Acylcarnitines in human SUM-159 breast cancer cells after low-dose (0.05 mM) metformin

SUM-159 triple-negative breast cancer cells were treated with 0.05 mM metformin for 24 hours and compared with untreated cells by targeted LC-MS of carnitine and acylcarnitines. Metformin inhibits mitochondrial complex I and activates AMPK. It is usually viewed as anti-cancer, but the study argues that at low doses this shifts cells towards fatty acid beta-oxidation, which moves fatty acids into mitochondria as acylcarnitines, and activates pro-tumour Src signalling.

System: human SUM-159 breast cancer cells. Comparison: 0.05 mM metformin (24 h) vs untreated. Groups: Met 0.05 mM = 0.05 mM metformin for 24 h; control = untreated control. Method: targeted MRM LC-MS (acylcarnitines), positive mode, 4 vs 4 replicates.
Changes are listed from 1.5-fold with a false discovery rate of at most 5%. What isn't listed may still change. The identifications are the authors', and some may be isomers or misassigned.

Of 16 compounds compared, 2 were higher and none lower in “Met 0.05 mM” than in “control”.

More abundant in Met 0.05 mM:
name	factor	same direction in	q
CAR 18:0	1.8×	4/4	0.01
Deoxycarnitine	1.8×	4/4	0.0003

Two species rise at this dose: stearoylcarnitine, a long-chain acylcarnitine, and deoxycarnitine, the direct precursor in carnitine synthesis.